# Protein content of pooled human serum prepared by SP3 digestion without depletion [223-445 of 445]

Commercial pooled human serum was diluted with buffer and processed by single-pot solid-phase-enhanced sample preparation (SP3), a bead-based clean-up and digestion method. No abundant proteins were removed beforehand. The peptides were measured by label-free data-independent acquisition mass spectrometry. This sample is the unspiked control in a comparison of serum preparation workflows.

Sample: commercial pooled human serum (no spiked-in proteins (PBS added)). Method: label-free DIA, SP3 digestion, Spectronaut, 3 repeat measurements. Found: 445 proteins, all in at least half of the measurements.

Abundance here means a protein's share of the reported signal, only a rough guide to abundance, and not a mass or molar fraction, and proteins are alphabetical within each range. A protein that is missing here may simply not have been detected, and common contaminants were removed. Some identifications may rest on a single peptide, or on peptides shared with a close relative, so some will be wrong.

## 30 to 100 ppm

| gene | protein name |
| --- | --- |
| ADIPOQ | Adiponectin |
| APOC2 | Apolipoprotein C-II |
| APOC4 | Apolipoprotein C-IV |
| BCL9L | B-cell CLL/lymphoma 9-like protein |
| CACNA2D1 | Voltage-dependent calcium channel subunit alpha-2/delta-1 |
| CD44 | CD44 antigen |
| CETP | Cholesteryl ester transfer protein |
| CFD | Complement factor D |
| CFHR5 | Complement factor H-related protein 5 |
| CRP | C-reactive protein |
| CRTAC1 | Cartilage acidic protein 1 |
| EFEMP1 | EGF-containing fibulin-like extracellular matrix protein 1 |
| F13A1 | Coagulation factor XIII A chain |
| FCGBP | IgGFc-binding protein |
| FCN2 | Ficolin-2 |
| FETUB | Fetuin-B |
| FGB | Fibrinogen beta chain |
| FLNA | Filamin-A |
| HBA1 | Hemoglobin subunit alpha |
| HSPA8 | Heat shock cognate 71 kDa protein |
| IGF2 | Insulin-like growth factor 2 |
| IGHV1-3 | Immunoglobulin heavy variable 1-3 |
| IGHV1-45 | Immunoglobulin heavy variable 1-45 |
| IGHV1-69 | Immunoglobulin heavy variable 1-69 |
| IGHV2-5 | Immunoglobulin heavy variable 2-5 |
| IGHV3-11 | Immunoglobulin heavy variable 3-11 |
| IGHV3-23 | Immunoglobulin heavy variable 3-23 |
| IGHV3-38-3 | Probable non-functional immunoglobulin heavy variable 3-38-3 |
| IGHV4-4 | Immunoglobulin heavy variable 4-4 |
| IGKV2-40/IGKV2D-40 | Immunoglobulin kappa variable 2-40 |
| IGKV6D-21 | Immunoglobulin kappa variable 6D-21 |
| IGLL1 | Immunoglobulin lambda-like polypeptide 1 |
| IGLV1-36 | Immunoglobulin lambda variable 1-36 |
| IGLV2-18 | Immunoglobulin lambda variable 2-18 |
| IGLV2-23 | Immunoglobulin lambda variable 2-23 |
| IGLV4-69 | Immunoglobulin lambda variable 4-69 |
| IGLV7-46 | Immunoglobulin lambda variable 7-46 |
| LAMP2 | Lysosome-associated membrane glycoprotein 2 |
| LCAT | Phosphatidylcholine-sterol acyltransferase |
| LRRIQ4 | Leucine-rich repeat and IQ domain-containing protein 4 |
| LYVE1 | Lymphatic vessel endothelial hyaluronic acid receptor 1 |
| LYZ | Lysozyme C |
| MASP2 | Mannan-binding lectin serine protease 2 |
| MBL2 | Mannose-binding protein C |
| MCAM | Cell surface glycoprotein MUC18 |
| MINPP1 | Multiple inositol polyphosphate phosphatase 1 |
| MST1 | Hepatocyte growth factor-like protein |
| NIBAN3 | Protein Niban 3 |
| PFN1 | Profilin-1 |
| PIGR | Polymeric immunoglobulin receptor |
| PLEK | Pleckstrin |
| PLTP | Phospholipid transfer protein |
| PON3 | Serum paraoxonase/lactonase 3 |
| PRG4 | Proteoglycan 4 |
| PROC | Vitamin K-dependent protein C |
| PROZ | Vitamin K-dependent protein Z |
| S100A9 | Protein S100-A9 |
| SAMD3 | Sterile alpha motif domain-containing protein 3 |
| SELL | L-selectin |
| SH3BGRL3 | SH3 domain-binding glutamic acid-rich-like protein 3 |
| SHBG | Sex hormone-binding globulin |
| SPP2 | Secreted phosphoprotein 24 |
| TAGLN2 | Transgelin-2 |
| TGFBI | Transforming growth factor-beta-induced protein ig-h3 |
| TPM4 | Tropomyosin alpha-4 chain |

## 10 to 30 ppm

| gene name | protein name |
| --- | --- |
| ALDOB | Fructose-bisphosphate aldolase B |
| ANG | Angiogenin |
| ANTXR1 | Anthrax toxin receptor 1 |
| APMAP | Adipocyte plasma membrane-associated protein |
| ARF3/ARF1 | ADP-ribosylation factor 3 |
| ARHGDIB | Rho GDP-dissociation inhibitor 2 |
| B2M | Beta-2-microglobulin |
| CA1 | Carbonic anhydrase 1 |
| CAMP | Cathelicidin antimicrobial peptide |
| CFL1 | Cofilin-1 |
| CHL1 | Neural cell adhesion molecule L1-like protein |
| COMP | Cartilage oligomeric matrix protein |
| COTL1 | Coactosin-like protein |
| CRISP3 | Cysteine-rich secretory protein 3 |
| CSF1R | Macrophage colony-stimulating factor 1 receptor |
| DBH | Dopamine beta-hydroxylase |
| DENND1B | DENN domain-containing protein 1B |
| EEA1 | Early endosome antigen 1 |
| F7 | Coagulation factor VII |
| FAH | Fumarylacetoacetase |
| FCGR3A | Low affinity immunoglobulin gamma Fc region receptor III-A |
| FERMT3 | Fermitin family homolog 3 |
| GGH | Gamma-glutamyl hydrolase |
| GP1BA | Platelet glycoprotein Ib alpha chain |
| GP5 | Platelet glycoprotein V |
| GRK2/GRK3 | Beta-adrenergic receptor kinase 1 |
| H2AZ1/H2AZ2 | Histone H2A.Z |
| H3C1/H3-3A/H3-4/… | Histone H3.1 |
| H4C1 | Histone H4 |
| HSPA5 | Endoplasmic reticulum chaperone BiP |
| HSPG2 | Basement membrane-specific heparan sulfate proteoglycan core protein |
| IGHV3-20 | Immunoglobulin heavy variable 3-20 |
| IGHV3-48 | Immunoglobulin heavy variable 3-48 |
| IGHV3-53 | Immunoglobulin heavy variable 3-53 |
| IGHV4-39 | Immunoglobulin heavy variable 4-39 |
| IGHV4-61/IGHV4-59 | Immunoglobulin heavy variable 4-61 |
| IGKV1D-8 | Immunoglobulin kappa variable 1D-8 |
| IL1RAP | Interleukin-1 receptor accessory protein |
| KAT2A/KAT2B | Histone acetyltransferase KAT2A |
| LCP1 | Plastin-2 |
| LDHA | L-lactate dehydrogenase A chain |
| LDHB | L-lactate dehydrogenase B chain |
| MMRN2 | Multimerin-2 |
| NCAM1 | Neural cell adhesion molecule 1 |
| PCOLCE | Procollagen C-endopeptidase enhancer 1 |
| PCYOX1 | Prenylcysteine oxidase 1 |
| PI16 | Peptidase inhibitor 16 |
| PLA2G7 | Platelet-activating factor acetylhydrolase |
| PLXDC2 | Plexin domain-containing protein 2 |
| PPIA | Peptidyl-prolyl cis-trans isomerase A |
| PRDX2 | Peroxiredoxin-2 |
| PROCR | Endothelial protein C receptor |
| PTGDS | Prostaglandin-H2 D-isomerase |
| RAB11A/RAB11B | Ras-related protein Rab-11A |
| RAP1B | Ras-related protein Rap-1b |
| RARRES2 | Retinoic acid receptor responder protein 2 |
| RNASE1 | Ribonuclease pancreatic |
| S100A8 | Protein S100-A8 |
| SAA1 | Serum amyloid A-1 protein |
| SH3BGRL2 | SH3 domain-binding glutamic acid-rich-like protein 2 |
| SLC2A14 | Solute carrier family 2, facilitated glucose transporter member 14 |
| SPARC | SPARC |
| TFRC | Transferrin receptor protein 1 |
| THBS4 | Thrombospondin-4 |
| TIMP1 | Metalloproteinase inhibitor 1 |
| TLN1 | Talin-1 |
| TNXB | Tenascin-X |
| USP7 | Ubiquitin carboxyl-terminal hydrolase 7 |
| UTS2 | Urotensin-2 |
| VASN | Vasorin |
| VCAM1 | Vascular cell adhesion protein 1 |
| YWHAZ | 14-3-3 protein zeta/delta |

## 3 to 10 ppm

| gene | name |
| --- | --- |
| ABI3BP | Target of Nesh-SH3 |
| ACTN1 | Alpha-actinin-1 |
| ADAMTS13 | A disintegrin and metalloproteinase with thrombospondin motifs 13 |
| ALDOA | Fructose-bisphosphate aldolase A |
| ANPEP | Aminopeptidase N |
| ANTXR2 | Anthrax toxin receptor 2 |
| AOC3 | Amine oxidase [copper-containing] 3 |
| APOA5 | Apolipoprotein A-V |
| APOF | Apolipoprotein F |
| APP | Amyloid-beta precursor protein |
| CAP1 | Adenylyl cyclase-associated protein 1 |
| CAPN2 | Calpain-2 catalytic subunit |
| CAT | Catalase |
| CD163 | Scavenger receptor cysteine-rich type 1 protein M130 |
| CDH13 | Cadherin-13 |
| CHMP4C/CHMP4B | Charged multivesicular body protein 4c |
| COL18A1 | Collagen alpha-1(XVIII) chain |
| COL6A3 | Collagen alpha-3(VI) chain |
| COLEC10 | Collectin-10 |
| COLEC11 | Collectin-11 |
| CTBS | Di-N-acetylchitobiase |
| CTSD | Cathepsin D |
| DEFA1/DEFA3 | Neutrophil defensin 1 |
| DPP4 | Dipeptidyl peptidase 4 |
| ENPP2 | Autotaxin |
| GAPDH | Glyceraldehyde-3-phosphate dehydrogenase |
| H2BC12/H2BC11/H2BC17/… | Histone H2B type 1-K |
| HBD | Hemoglobin subunit delta |
| HLA-A | HLA class I histocompatibility antigen, A alpha chain |
| HNRNPA2B1 | Heterogeneous nuclear ribonucleoproteins A2/B1 |
| HSP90B1 | Endoplasmin |
| ICOSLG | ICOS ligand |
| IGF1 | Insulin-like growth factor 1 |
| IGHE | Immunoglobulin heavy constant epsilon |
| IGHV3-21 | Immunoglobulin heavy variable 3-21 |
| IGHV4-30-2 | Immunoglobulin heavy variable 4-30-2 |
| IGHV7-4-1 | Immunoglobulin heavy variable 7-4-1 |
| IGLC7 | Immunoglobulin lambda constant 7 |
| ITGA2B | Integrin alpha-IIb |
| LILRA3 | Leukocyte immunoglobulin-like receptor subfamily A member 3 |
| MAN1A1 | Mannosyl-oligosaccharide 1,2-alpha-mannosidase IA |
| MAN2A1 | Alpha-mannosidase 2 |
| MMP9 | Matrix metalloproteinase-9 |
| MMRN1 | Multimerin-1 |
| NDST3/NDST4 | Bifunctional heparan sulfate N-deacetylase/N-sulfotransferase 3 |
| PARVB | Beta-parvin |
| PCSK9 | Proprotein convertase subtilisin/kexin type 9 |
| PGK1 | Phosphoglycerate kinase 1 |
| POSTN | Periostin |
| PPIB | Peptidyl-prolyl cis-trans isomerase B |
| PTPRJ | Receptor-type tyrosine-protein phosphatase eta |
| RNASE4 | Ribonuclease 4 |
| SAR1A/SAR1B | Small COPII coat GTPase SAR1A |
| SELP | P-selectin |
| SERPINA5 | Plasma serine protease inhibitor |
| SERPINE1 | Plasminogen activator inhibitor 1 |
| SLC3A2 | Amino acid transporter heavy chain SLC3A2 |
| VNN1 | Pantetheinase |
| WASHC5 | WASH complex subunit 5 |

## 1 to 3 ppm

| gene name | protein name |
| --- | --- |
| CEP95 | Centrosomal protein of 95 kDa |
| CILP | Cartilage intermediate layer protein 1 |
| CNTN1 | Contactin-1 |
| CPAMD8 | C3 and PZP-like alpha-2-macroglobulin domain-containing protein 8 |
| GLIPR2 | Golgi-associated plant pathogenesis-related protein 1 |
| ICAM2 | Intercellular adhesion molecule 2 |
| IFFO1 | Non-homologous end joining factor IFFO1 |
| IGFBP5 | Insulin-like growth factor-binding protein 5 |
| ITGB1 | Integrin beta-1 |
| ITGB3 | Integrin beta-3 |
| LRP1 | Prolow-density lipoprotein receptor-related protein 1 |
| LTBP1 | Latent-transforming growth factor beta-binding protein 1 |
| MMP2 | 72 kDa type IV collagenase |
| NPC2 | NPC intracellular cholesterol transporter 2 |
| NRP1 | Neuropilin-1 |
| P4HB | Protein disulfide-isomerase |
| PEBP4 | Phosphatidylethanolamine-binding protein 4 |
| PEPD | Xaa-Pro dipeptidase |
| PTPRF | Receptor-type tyrosine-protein phosphatase F |
| PTPRG | Receptor-type tyrosine-protein phosphatase gamma |
| SERPINA11 | Serpin A11 |
| TKT | Transketolase |
| TPI1 | Triosephosphate isomerase |
| UBB/UBC/RPS27A/… | Polyubiquitin-B |

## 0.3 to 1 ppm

| gene | protein name |
| --- | --- |
| BPIFB1 | BPI fold-containing family B member 1 |
| CORO1C | Coronin-1C |
| EZR/MSN/RDX | Ezrin |